## CD33 (Myeloid cell surface antigen CD33) in Homo sapiens [P20138]

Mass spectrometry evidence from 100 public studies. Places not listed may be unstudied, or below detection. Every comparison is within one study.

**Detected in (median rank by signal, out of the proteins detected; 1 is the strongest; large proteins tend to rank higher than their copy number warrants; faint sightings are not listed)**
  SK-MEL-2 cells — rank 940 of 6600 (1 study)
  urine — rank 770 of 2100 (6 studies, 440 to 1300)
  MEG-01 cells — rank 1700 of 7300 (2 studies, 1300 to 2000)
  MV4-11 cells — rank 1700 of 6300 (4 studies, 520 to 2700)
  intermediate monocytes — rank 1400 of 4100 (1 study)
  AML cells — rank 1700 of 5400 (2 studies, 1700 to 1800)
  MOLM-13 cells — rank 2100 of 7600 (2 studies, 1700 to 2400)
  SET-2 cells — rank 2000 of 5900 (1 study)
  PLB-985 cells — rank 2100 of 5900 (1 study)
  OCI-AML5 cells — rank 2100 of 5900 (1 study)
  SKM-1 cells — rank 2200 of 6000 (1 study)
  monocytes (Homo sapiens with Zika virus) — rank 1500 of 2800 (1 study)
  HEL cells — rank 2100 of 5500 (1 study)
  THP-1 macrophages — rank 2100 of 5200 (6 studies, 1200 to 4400)
  Kasumi-1 cells — rank 2100 of 5200 (2 studies, 1200 to 3100)
  skin-derived mast cells — rank 1900 of 4100 (1 study)
  KG-1 cells — rank 2400 of 6000 (1 study)
  neutrophils — rank 1600 of 2800 (4 studies, 1600 to 1700)
  THP-1 cells — rank 2300 of 5600 (12 studies, middle half 2000 to 2700)
  ML-2 cells — rank 2300 of 5800 (1 study)
  monocytes — rank 1700 of 2900 (4 studies, 710 to 2000)
  OCI-AML2 cells — rank 2300 of 5200 (2 studies, 2200 to 2400)
  microglia — rank 2700 of 7200 (1 study)
  iPSC-derived macrophages — rank 2400 of 5300 (3 studies, 1700 to 4400)
  Mono-Mac-6 cells — rank 2500 of 6000 (1 study)
  EOL-1 cells — rank 2500 of 5900 (1 study)
  adipose tissue mast cells — rank 1800 of 3000 (1 study)
  monocyte-derived macrophages — rank 2500 of 5700 (7 studies, 1100 to 3700)
  skin mast cells — rank 1800 of 2900 (1 study)
  Ramos cells — rank 2800 of 6800 (1 study)
  blood neutrophils — rank 2000 of 3500 (6 studies, 620 to 2700)
  HEL92.1.7 cells — rank 2700 of 5800 (1 study)
  peripheral blood leukocytes — rank 2300 of 4100 (1 study)
  PL-21 cells — rank 2800 of 5700 (1 study)
  HL-60 cells — rank 2800 of 5700 (1 study)
  MM6 cells — rank 2900 of 5900 (1 study)
  low-density neutrophils — rank 2100 of 3100 (1 study)
  UT-7 cells — rank 2900 of 5900 (1 study)
  leukemic stem/progenitor cells — rank 3400 of 7800 (1 study)
  U937 cells — rank 2700 of 4900 (5 studies, 1600 to 4600)
  monocyte-derived mature dendritic cells — rank 2500 of 3800 (1 study)
  monocyte-derived mature dendritic cells (Homo sapiens with Human alphaherpesvirus 2) — rank 2600 of 3800 (1 study)
  peripheral blood mononuclear cells — rank 3300 of 6300 (3 studies, 1700 to 3400)
  TEX cells — rank 3500 of 6800 (1 study)
  SIG-M5 cells — rank 3300 of 5800 (1 study)
  HPNE cells — rank 3000 of 4900 (1 study)
  DAOY cells — rank 3600 of 7000 (1 study)
  monocyte-derived mature dendritic cells (Homo sapiens with Human alphaherpesvirus 1) — rank 2700 of 3900 (1 study)
  NB4 cells — rank 3400 of 6000 (1 study)
  T cells — rank 3100 of 5100 (1 study)
  skull — rank 2800 of 4200 (2 studies, 2300 to 3400)
  vertebra — rank 3400 of 5700 (1 study)
  peripheral blood AML blasts — rank 3400 of 5500 (1 study)
  pelvis — rank 3500 of 5400 (1 study)
  peripheral blood leukemia cells — rank 3600 of 5600 (2 studies)
  pelvis bone marrow — rank 3600 of 5500 (1 study)
  iPSC-derived microglia — rank 4000 of 6700 (2 studies)
  vertebra bone marrow — rank 3600 of 5400 (1 study)
  THP-1 macrophages (Homo sapiens with Vaccinia virus) — rank 4200 of 7200 (1 study)
  SK-MEL-147 cells — rank 4500 of 8000 (1 study)
  BLM cells — rank 4500 of 7700 (1 study)
  K562 cells — rank 4800 of 8100 (2 studies, 3700 to 5800)
  mobilized peripheral blood CD34+ cells — rank 4900 of 8300 (1 study)

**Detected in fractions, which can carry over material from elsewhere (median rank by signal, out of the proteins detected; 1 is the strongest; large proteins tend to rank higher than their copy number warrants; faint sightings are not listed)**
  BV-173 cells, cell surface — rank 160 of 2500 (1 study)
  BJAB cells, cell surface — rank 100 of 940 (1 study)
  THP-1 cells, cell surface — rank 100 of 540 (1 study)
  ARPE-19 cells, extracellular vesicles — rank 180 of 1700 (1 study)
  MDS-L cells, nucleus — rank 270 of 2400 (1 study)
  monocytes, cell surface — rank 140 of 500 (1 study)
  ARPE-19 cells, early endosomes — rank 380 of 2600 (1 study)
  PLB-985 cells, extracellular vesicles — rank 320 of 1500 (1 study)
  PLB-985 cells, extracellular vesicles (Homo sapiens with Aspergillus fumigatus) — rank 320 of 1500 (1 study)
  MOLM-14 cells, extracellular vesicles — rank 520 of 2800 (1 study)
  RPMI 8226 cells, cell surface — rank 730 of 3400 (1 study)
  ARPE-19 cells, late endosomes — rank 620 of 2400 (1 study)

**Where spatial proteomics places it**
  plasma membrane — THP-1 cells

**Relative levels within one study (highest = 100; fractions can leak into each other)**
  haematopoietic and lymphoid cancer cell lines 100, thyroid cancer cells 79, central nervous system cancer cell lines 53, soft tissue cancer cell lines 29, down to pancreas cancer cell lines 18
  Kupffer cells 100
  BV-173 cells cell surface 100, KOPN-8 cells cell surface 15, TOM-1 cells cell surface 15, REH cells cell surface 3, down to SUP-B15 cells cell surface 1
  MOLM-13 cells 100, SET-2 cells 81, MM1 cells 80, PLB-985 cells 70, down to KG-1a cells 4
  NALL-1 cells 100, KOPN-8 cells 89, Kasumi-10 cells 63, TANOUE cells 49, down to HPB-ALL cells 4
  MOLM-16 cells 100, NOMO-1 cells 71, K562 cells 28

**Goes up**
  CD34-positive hematopoietic stem cells from mobilized peripheral blood of healthy donors, expanded in vitro; 14 days on 2D polystyrene vs day 0: 2.3-fold (n=4)
  culture supernatant of human U937 cells; TNF plus Smac mimetic plus IDN-6556 (3 h) vs untreated: 6.1-fold (n=4)

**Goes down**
  human K562 chronic myeloid leukemia cells and their imatinib-resistant derivative ImR; imatinib-resistant ImR vs parental K562, both drug-free: 2.9-fold (n=4)
  early-stage non-small cell lung cancer tumours; large cell neuroendocrine carcinoma vs adenocarcinoma: 1.3-fold (n=10)
  monocyte-derived myeloid cells from healthy human blood donors vs monocytes from healthy human blood donors; M2 macrophages vs monocytes: 2.3-fold (n=3)
  human MOLM-14 acute myeloid leukemia cells; 100 nM crenolanib vs DMSO control: 1.4-fold (n=3)
  human THP-1 cells; Semliki Forest virus infection vs mock: 4-fold (n=4)
  culture supernatant of human U937 cells; IDN-6556 added to TNF plus Smac mimetic (7 h): 4.9-fold (n=4)
  secreted proteins in culture medium of human WI-26 fibroblasts; GRASP55 knockout vs wild type: 2.4-fold (n=4)

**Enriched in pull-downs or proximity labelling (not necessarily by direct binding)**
  streptavidin pull-downs of surface proximity-biotinylated proteins from human BLM melanoma cells; anti-PD-L1 proximity biotinylation pull-down vs IgG1 isotype control: 5.8-fold (n=3)
  anti-galectin-9 immunoprecipitates from human monocyte-derived dendritic cells vs anti-IgG isotype control immunoprecipitates from human monocyte-derived dendritic cells; galectin-9 IP vs isotype IgG IP: quantified only in Gal9 IP (n=3)

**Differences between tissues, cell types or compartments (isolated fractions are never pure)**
  Homo sapiens; monocytes vs CD8+ T cells: quantified only in Monocytes (n=4)

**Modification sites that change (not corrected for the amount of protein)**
  Y358 phosphorylation (P20138): human K562 chronic myeloid leukemia cells and their imatinib-resistant derivative ImR; imatinib-resistant ImR vs parental K562, both drug-free: 6-fold lower (n=4)